# Rattus norvegicus Spag7 – Sperm-associated antigen 7

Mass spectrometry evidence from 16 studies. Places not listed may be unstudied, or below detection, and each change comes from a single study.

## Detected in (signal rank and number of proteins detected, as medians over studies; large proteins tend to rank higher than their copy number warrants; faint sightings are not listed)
• heart primordium  #1700 of 7200 (1 study)
• cultured neuronal cells  #1700 of 6300 (1 study)
• primitive heart tube  #1900 of 7100 (1 study)
• spermatocytes  #1600 of 4300 (1 study)
• spermatids  #1600 of 4200 (1 study)
• PC12 cells  #1800 of 3900 (1 study)
• spinal cord  #2600 of 7100 (1 study)
• heart  #2100 of 4200 (2 studies, 1100 to 3100)
• cardiomyocytes  #2100 of 4000 (1 study)
• Sertoli cells  #2300 of 4400 (1 study)
• INS-1E cells  #4200 of 10000 (1 study)
• neurointermediate lobe of pituitary  #3600 of 7400 (2 studies, 2800 to 4400)
• R28 cells  #2900 of 4200 (1 study)
• INS-1 cells  #3300 of 5000 (1 study)
• left ventricle  #3600 of 5400 (1 study)
• hippocampus  #4500 of 8500 (2 studies, 4300 to 4700)

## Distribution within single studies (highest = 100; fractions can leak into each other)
• fractions of INS-1E cells: cytoplasm 100, whole 42, nucleus 5, membranes 3

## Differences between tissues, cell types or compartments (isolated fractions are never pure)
• cytoplasm vs total lysate — Rattus norvegicus INS-1E cells — 1.7× higher (n=3)
• membrane fraction vs total lysate — Rattus norvegicus INS-1E cells — 18× lower (n=3)
• nucleus vs total lysate — Rattus norvegicus INS-1E cells — 9.1× lower (n=3)